## I79_013474 – ATP synthase subunit beta in Cricetulus griseus [G3HRN0]

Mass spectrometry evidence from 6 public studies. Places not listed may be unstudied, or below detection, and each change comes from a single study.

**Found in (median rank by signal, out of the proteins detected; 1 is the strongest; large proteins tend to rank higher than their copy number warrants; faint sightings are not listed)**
• CHO-K1GS cells  no. 9 of 4700 (1 study)
• CHO-K1 cells  no. 79 of 3000 (5 studies, 26 to 120)

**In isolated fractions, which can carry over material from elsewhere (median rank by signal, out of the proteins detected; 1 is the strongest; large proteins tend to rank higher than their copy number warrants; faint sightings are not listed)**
• CHO cells, subcellular fractions pooled  no. 27 of 4600 (1 study)